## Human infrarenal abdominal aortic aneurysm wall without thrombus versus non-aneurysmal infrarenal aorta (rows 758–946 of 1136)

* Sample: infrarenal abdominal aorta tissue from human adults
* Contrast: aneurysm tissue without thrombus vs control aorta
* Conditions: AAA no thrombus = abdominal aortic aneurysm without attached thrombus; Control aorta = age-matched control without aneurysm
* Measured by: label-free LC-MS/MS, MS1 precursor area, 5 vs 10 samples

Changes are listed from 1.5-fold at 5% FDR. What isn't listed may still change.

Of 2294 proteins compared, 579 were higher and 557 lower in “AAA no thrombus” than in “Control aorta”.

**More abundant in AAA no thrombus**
BIN1 (Myc box-dependent-interacting protein 1): 2.2x, 5/5 agree, q=0.007; MRC1 (Macrophage mannose receptor 1): 2.2x, 5/5 agree, q=0.006; SRSF9 (Serine/arginine-rich splicing factor 9): 2.2x, 5/5 agree, q=0.004; AGT (Angiotensinogen): 2.2x, 5/5 agree, q=0.02; LMAN1 (Protein ERGIC-53): 2.2x, 5/5 agree, q=0.0007; FUCA1 (Tissue alpha-L-fucosidase): 2.2x, 4/4 agree, q=0.02; RAP2C (Ras-related protein Rap-2c): 2.2x, 5/5 agree, q=0.0009; LONP1 (Lon protease homolog, mitochondrial): 2.1x, 5/5 agree, q=0.002; GPX1 (Glutathione peroxidase 1): 2.1x, 5/5 agree, q=0.002; SERPINA7 (Thyroxine-binding globulin): 2.1x, 5/5 agree, q=0.02; APMAP (Adipocyte plasma membrane-associated protein): 2.1x, 5/5 agree, q=8e-05; COX4I1 (Cytochrome c oxidase subunit 4 isoform 1, mitochondrial): 2.1x, 5/5 agree, q=6e-05; ECHDC1 (Ethylmalonyl-CoA decarboxylase): 2.1x, 4/5 agree, q=0.03; GGT5 (Glutathione hydrolase 5 proenzyme): 2.1x, 5/5 agree, q=0.003.
SAMHD1 (Deoxynucleoside triphosphate triphosphohydrolase SAMHD1): 2.1x, 5/5 agree, q=0.002; TUFM (Elongation factor Tu, mitochondrial): 2.1x, 5/5 agree, q=0.0001; BST1 (ADP-ribosyl cyclase/cyclic ADP-ribose hydrolase 2): 2.1x, 5/5 agree, q=0.003; DLAT (Dihydrolipoyllysine-residue acetyltransferase component of pyruvate dehydrogenase complex, mitochondrial): 2.1x, 5/5 agree, q=0.003; DDX17 (Probable ATP-dependent RNA helicase DDX17): 2.1x, 4/5 agree, q=0.004; SUN2 (SUN domain-containing protein 2): 2.1x, 5/5 agree, q=0.004; PHB1 (Prohibitin 1): 2.1x, 5/5 agree, q=0.0003; EZR (Ezrin): 2.1x, 5/5 agree, q=0.0009; CAVIN2 (Caveolae-associated protein 2): 2.1x, 5/5 agree, q=0.0009; SSR1 (Translocon-associated protein subunit alpha): 2.1x, 5/5 agree, q=2e-05; SUB1 (Activated RNA polymerase II transcriptional coactivator p15): 2.1x, 4/5 agree, q=0.002; OSTF1 (Osteoclast-stimulating factor 1): 2.1x, 5/5 agree, q=0.008; SUCLG2 (Succinate--CoA ligase [GDP-forming] subunit beta, mitochondrial): 2.1x, 5/5 agree, q=0.0003; PLEC (Plectin): 2.1x, 5/5 agree, q=0.0008.
MOGS (Mannosyl-oligosaccharide glucosidase): 2.1x, 5/5 agree, q=0.01; FLNB (Filamin-B): 2x, 5/5 agree, q=0.001; SND1 (Staphylococcal nuclease domain-containing protein 1): 2x, 5/5 agree, q=0.003; PSME2 (Proteasome activator complex subunit 2): 2x, 5/5 agree, q=7e-05; MYO1E (Unconventional myosin-Ie): 2x, 5/5 agree, q=9e-05; IGKV1-5 (Immunoglobulin kappa variable 1-5): 2x, 5/5 agree, q=0.004; TPSAB1 (Tryptase alpha/beta-1): 2x, 5/5 agree, q=0.003; C3 (Complement C3): 2x, 5/5 agree, q=0.003; GGH (Gamma-glutamyl hydrolase): 2x, 5/5 agree, q=0.04; OLFM4 (Olfactomedin-4): 2x, 5/5 agree, q=0.008; RPN1 (Dolichyl-diphosphooligosaccharide--protein glycosyltransferase subunit 1): 2x, 5/5 agree, q=2e-06; CYFIP1 (Cytoplasmic FMR1-interacting protein 1): 2x, 4/5 agree, q=0.01; RPL36 (Large ribosomal subunit protein eL36): 2x, 4/5 agree, q=0.02; COX5A (Cytochrome c oxidase subunit 5A, mitochondrial): 2x, 4/5 agree, q=0.007.
ANP32A (Acidic leucine-rich nuclear phosphoprotein 32 family member A): 2x, 4/5 agree, q=0.005; RPL24 (Large ribosomal subunit protein eL24): 2x, 4/5 agree, q=0.005; SLC25A10 (Mitochondrial dicarboxylate carrier): 2x, 5/5 agree, q=0.005; IGKV2D-28 (Immunoglobulin kappa variable 2D-28): 2x, 5/5 agree, q=0.02; PSMC3 (26S proteasome regulatory subunit 6A): 2x, 5/5 agree, q=7e-06; NDUFS8 (NADH dehydrogenase [ubiquinone] iron-sulfur protein 8, mitochondrial): 2x, 5/5 agree, q=0.006; PSMA7 (Proteasome subunit alpha type-7): 2x, 5/5 agree, q=0.001; CYRIB (CYFIP-related Rac1 interactor B): 2x, 5/5 agree, q=0.0003; RPL15 (Large ribosomal subunit protein eL15): 2x, 5/5 agree, q=0.0001; HP1BP3 (Heterochromatin protein 1-binding protein 3): 2x, 4/5 agree, q=0.02; PRRC1 (Protein PRRC1): 2x, 5/5 agree, q=0.02; VDAC1 (Non-selective voltage-gated ion channel VDAC1): 2x, 5/5 agree, q=9e-05; EIF3D (Eukaryotic translation initiation factor 3 subunit D): 2x, 5/5 agree, q=0.008; USP15 (Ubiquitin carboxyl-terminal hydrolase 15): 2x, 5/5 agree, q=0.003.
PRDX3 (Thioredoxin-dependent peroxide reductase, mitochondrial): 2x, 5/5 agree, q=1e-05; CCT6A (T-complex protein 1 subunit zeta): 2x, 5/5 agree, q=0.0001; DECR1 (2,4-dienoyl-CoA reductase [(3E)-enoyl-CoA-producing], mitochondrial): 2x, 5/5 agree, q=0.0006; CD14 (Monocyte differentiation antigen CD14): 1.9x, 5/5 agree, q=0.0003; APEX1 (DNA repair nuclease/redox regulator APEX1): 1.9x, 5/5 agree, q=0.0001; SRPRB (Signal recognition particle receptor subunit beta): 1.9x, 4/5 agree, q=0.01; SSR4 (Translocon-associated protein subunit delta): 1.9x, 5/5 agree, q=0.001; NDUFV2 (NADH dehydrogenase [ubiquinone] flavoprotein 2, mitochondrial): 1.9x, 5/5 agree, q=0.001; PSME1 (Proteasome activator complex subunit 1): 1.9x, 5/5 agree, q=6e-06; LAP3 (Cytosol aminopeptidase): 1.9x, 5/5 agree, q=2e-05; STAT1 (Signal transducer and activator of transcription 1-alpha/beta): 1.9x, 5/5 agree, q=0.002; RPS18 (Small ribosomal subunit protein uS13): 1.9x, 5/5 agree, q=0.001; PDIA5 (Protein disulfide-isomerase A5): 1.9x, 5/5 agree, q=0.01; LMNA (Prelamin-A/C): 1.9x, 4/5 agree, q=0.01.
CKAP4 (Cytoskeleton-associated protein 4): 1.9x, 5/5 agree, q=4e-05; GMFB (Glia maturation factor beta): 1.9x, 4/5 agree, q=0.004; HNRNPD (Heterogeneous nuclear ribonucleoprotein D0): 1.9x, 5/5 agree, q=1e-05; EIF2S2 (Eukaryotic translation initiation factor 2 subunit 2): 1.9x, 5/5 agree, q=0.0006; DHRS4 (Dehydrogenase/reductase SDR family member 4): 1.9x, 5/5 agree, q=0.004; ETHE1 (Persulfide dioxygenase ETHE1, mitochondrial): 1.9x, 5/5 agree, q=0.01; RPL23A (60S ribosomal protein L23a): 1.9x, 5/5 agree, q=0.001; NUP210 (Nuclear pore membrane glycoprotein 210): 1.9x, 5/5 agree, q=0.001; ACAA2 (3-ketoacyl-CoA thiolase, mitochondrial): 1.9x, 5/5 agree, q=0.0003; NDUFS2 (NADH dehydrogenase [ubiquinone] iron-sulfur protein 2, mitochondrial): 1.9x, 4/5 agree, q=0.02; ADD1 (Alpha-adducin): 1.9x, 5/5 agree, q=0.02; RBMX (RNA-binding motif protein, X chromosome): 1.9x, 5/5 agree, q=0.001; C1R (Complement C1r subcomponent): 1.9x, 4/5 agree, q=0.02; RPS3A (Small ribosomal subunit protein eS1): 1.9x, 5/5 agree, q=0.0006.
SMU1 (WD40 repeat-containing protein SMU1): 1.9x, 4/4 agree, q=0.01; RPS8 (Small ribosomal subunit protein eS8): 1.9x, 5/5 agree, q=0.005; ATP6V1B2 (V-type proton ATPase subunit B, brain isoform): 1.9x, 5/5 agree, q=0.0002; MLEC (Malectin): 1.9x, 5/5 agree, q=0.0009; RPL5 (Large ribosomal subunit protein uL18): 1.9x, 4/5 agree, q=0.05; RPS4X (Small ribosomal subunit protein eS4, X isoform): 1.9x, 4/5 agree, q=0.002; CYC1 (Cytochrome c1, heme protein, mitochondrial): 1.9x, 5/5 agree, q=0.008; NDUFS6 (NADH dehydrogenase [ubiquinone] iron-sulfur protein 6, mitochondrial): 1.9x, 5/5 agree, q=0.008; FSCN1 (Fascin): 1.8x, 5/5 agree, q=0.04; ACAA1 (3-ketoacyl-CoA thiolase, peroxisomal): 1.8x, 5/5 agree, q=0.004; ACADVL (Very long-chain specific acyl-CoA dehydrogenase, mitochondrial): 1.8x, 5/5 agree, q=0.0004.

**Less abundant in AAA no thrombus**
MTAP (S-methyl-5'-thioadenosine phosphorylase): 2.3x, 4/5 agree, q=0.007; GAPDH (Glyceraldehyde-3-phosphate dehydrogenase): 2.3x, 4/5 agree, q=0.001; HTRA1 (Serine protease HTRA1): 2.3x, 5/5 agree, q=0.02; DDAH2 (Putative hydrolase DDAH2): 2.3x, 5/5 agree, q=2e-05; TPT1 (Translationally-controlled tumor protein): 2.3x, 5/5 agree, q=1e-05; PPFIBP1 (Liprin-beta-1): 2.2x, 5/5 agree, q=0.0007; C12orf75 (Overexpressed in colon carcinoma 1 protein): 2.2x, 3/3 agree, q=0.006; ABR (Active breakpoint cluster region-related protein): 2.2x, 5/5 agree, q=0.002; RAB5A (Ras-related protein Rab-5A): 2.2x, 5/5 agree, q=2e-05; TUBB6 (Tubulin beta-6 chain): 2.2x, 5/5 agree, q=0.0009; TBCB (Tubulin-folding cofactor B): 2.2x, 5/5 agree, q=0.0006; ANXA5 (Annexin A5): 2.2x, 5/5 agree, q=3e-05; CRKL (Crk-like protein): 2.2x, 5/5 agree, q=0.003; NUCKS1 (Nuclear ubiquitous casein and cyclin-dependent kinase substrate 1): 2.2x, 5/5 agree, q=0.0003; DYNLRB1 (Dynein light chain roadblock-type 1): 2.2x, 5/5 agree, q=1e-05; DYNC1LI2 (Cytoplasmic dynein 1 light intermediate chain 2): 2.2x, 5/5 agree, q=3e-05; CTNNB1 (Catenin beta-1): 2.2x, 5/5 agree, q=0.001; ARHGAP1 (Rho GTPase-activating protein 1): 2.2x, 5/5 agree, q=0.0003; PPP1R2 (Protein phosphatase inhibitor 2): 2.2x, 5/5 agree, q=0.0009; PIN1 (Peptidyl-prolyl cis-trans isomerase NIMA-interacting 1): 2.2x, 5/5 agree, q=6e-05; SYPL1 (Synaptophysin-like protein 1): 2.2x, 5/5 agree, q=0.004; LIMS1 (LIM and senescent cell antigen-like-containing domain protein 1): 2.2x, 5/5 agree, q=3e-05; PHPT1 (14 kDa phosphohistidine phosphatase): 2.2x, 5/5 agree, q=7e-06; KIF13A (Kinesin-like protein KIF13A): 2.1x, 4/4 agree, q=0.01; ATL3 (Atlastin-3): 2.1x, 5/5 agree, q=0.0002; RARS1 (Arginine--tRNA ligase, cytoplasmic): 2.1x, 4/5 agree, q=0.01; ATP1A1 (Sodium/potassium-transporting ATPase subunit alpha-1): 2.1x, 5/5 agree, q=0.0003; SLMAP (Sarcolemmal membrane-associated protein): 2.1x, 5/5 agree, q=0.006; HGS (Hepatocyte growth factor-regulated tyrosine kinase substrate): 2.1x, 5/5 agree, q=0.007.
GNAS (Guanine nucleotide-binding protein G(s) subunit alpha isoforms XLas): 2.1x, 4/5 agree, q=0.0008; SPECC1 (Cytospin-B): 2.1x, 5/5 agree, q=0.03; AEBP1 (Adipocyte enhancer-binding protein 1): 2.1x, 4/5 agree, q=0.02; GNPDA2 (Glucosamine-6-phosphate deaminase 2): 2.1x, 2/2 agree, q=0.02; SOD1 (Superoxide dismutase [Cu-Zn]): 2.1x, 5/5 agree, q=3e-06; RHOA (Transforming protein RhoA): 2.1x, 5/5 agree, q=3e-05; POR (NADPH--cytochrome P450 reductase): 2.1x, 5/5 agree, q=0.005; WASF2 (Actin-binding protein WASF2): 2x, 5/5 agree, q=0.005; ALDH7A1 (Alpha-aminoadipic semialdehyde dehydrogenase): 2x, 5/5 agree, q=0.0001; WDR1 (WD repeat-containing protein 1): 2x, 5/5 agree, q=0.0003; GLO1 (Lactoylglutathione lyase): 2x, 5/5 agree, q=1e-05; CORO1B (Coronin-1B): 2x, 5/5 agree, q=8e-05; PTER (N-acetyltaurine hydrolase): 2x, 3/3 agree, q=0.04; MAOB (Amine oxidase [flavin-containing] B): 2x, 4/5 agree, q=0.005; ASL (Argininosuccinate lyase): 2x, 4/4 agree, q=0.02; ARL3 (ADP-ribosylation factor-like protein 3): 2x, 5/5 agree, q=0.002; YBX3 (Y-box-binding protein 3): 2x, 3/3 agree, q=0.02; TPD52L2 (Tumor protein D54): 2x, 5/5 agree, q=3e-05; TUBA4A (Tubulin alpha-4A chain): 2x, 5/5 agree, q=8e-05; CDH11 (Cadherin-11): 2x, 5/5 agree, q=0.02; DPYSL2 (Dihydropyrimidinase-related protein 2): 2x, 5/5 agree, q=1e-05; CMPK1 (UMP-CMP kinase): 2x, 5/5 agree, q=0.0002; GNA11 (Guanine nucleotide-binding protein subunit alpha-11): 2x, 5/5 agree, q=8e-05; IMPA1 (Inositol monophosphatase 1): 2x, 5/5 agree, q=0.0003; PGAM1 (Phosphoglycerate mutase 1): 2x, 5/5 agree, q=2e-05; CALM2 (Calmodulin): 2x, 5/5 agree, q=0.0001; NDRG1 (Protein NDRG1): 2x, 5/5 agree, q=0.0008; ANXA1 (Annexin A1): 1.9x, 5/5 agree, q=0.0006; SH3GLB1 (Endophilin-B1): 1.9x, 4/5 agree, q=0.006.
STRN3 (Striatin-3): 1.9x, 4/4 agree, q=0.005; ITGAV (Integrin alpha-V): 1.9x, 5/5 agree, q=0.001; DLGAP4 (Disks large-associated protein 4): 1.9x, 5/5 agree, q=0.0007; BLMH (Bleomycin hydrolase): 1.9x, 5/5 agree, q=0.001; CD81 (CD81 antigen): 1.9x, 5/5 agree, q=0.001; COMMD2 (COMM domain-containing protein 2): 1.9x, 4/5 agree, q=0.02; HIBCH (3-hydroxyisobutyryl-CoA hydrolase, mitochondrial): 1.9x, 5/5 agree, q=0.007; EXOC8 (Exocyst complex component 8): 1.9x, 4/5 agree, q=0.04; EIF4H (Eukaryotic translation initiation factor 4H): 1.9x, 5/5 agree, q=5e-05; ANXA4 (Annexin A4): 1.9x, 5/5 agree, q=7e-05; PPP1CB (Serine/threonine-protein phosphatase PP1-beta catalytic subunit): 1.9x, 5/5 agree, q=0.0003; CYB5R1 (NADH-cytochrome b5 reductase 1): 1.9x, 5/5 agree, q=0.0004; GALK1 (Galactokinase): 1.9x, 5/5 agree, q=0.004; NT5E (5'-nucleotidase): 1.9x, 5/5 agree, q=0.002; PARK7 (Parkinson disease protein 7): 1.9x, 5/5 agree, q=4e-05; SNX12 (Sorting nexin-12): 1.9x, 5/5 agree, q=0.0008; CAPZA2 (F-actin-capping protein subunit alpha-2): 1.9x, 4/5 agree, q=0.03; ADPRS (ADP-ribosylhydrolase ARH3): 1.9x, 5/5 agree, q=0.01; TOLLIP (Toll-interacting protein): 1.9x, 5/5 agree, q=0.0007; DCTN1 (Dynactin subunit 1): 1.9x, 5/5 agree, q=0.0003; RAC1 (Ras-related C3 botulinum toxin substrate 1): 1.8x, 5/5 agree, q=0.002; MBNL1 (Muscleblind-like protein 1): 1.8x, 5/5 agree, q=0.006; SNX9 (Sorting nexin-9): 1.8x, 5/5 agree, q=0.002; CNPY4 (Protein canopy homolog 4): 1.8x, 5/5 agree, q=0.006; PFDN5 (Prefoldin subunit 5): 1.8x, 5/5 agree, q=0.006; HINT1 (Adenosine 5'-monophosphoramidase HINT1): 1.8x, 4/5 agree, q=0.003; CAST (Calpastatin): 1.8x, 5/5 agree, q=3e-05; NUDC (Nuclear migration protein nudC): 1.8x, 5/5 agree, q=0.0006; YWHAH (14-3-3 protein eta): 1.8x, 5/5 agree, q=8e-05.
BAG2 (BAG family molecular chaperone regulator 2): 1.8x, 4/5 agree, q=0.04; CYB5R3 (NADH-cytochrome b5 reductase 3): 1.8x, 5/5 agree, q=0.002; MPST (3-mercaptopyruvate sulfurtransferase): 1.8x, 4/5 agree, q=0.03; RTN1 (Reticulon-1): 1.8x, 5/5 agree, q=0.003; DCTN2 (Dynactin subunit 2): 1.8x, 5/5 agree, q=0.0001; YKT6 (Synaptobrevin homolog YKT6): 1.8x, 4/5 agree, q=0.01; CD109 (CD109 antigen): 1.8x, 5/5 agree, q=0.01.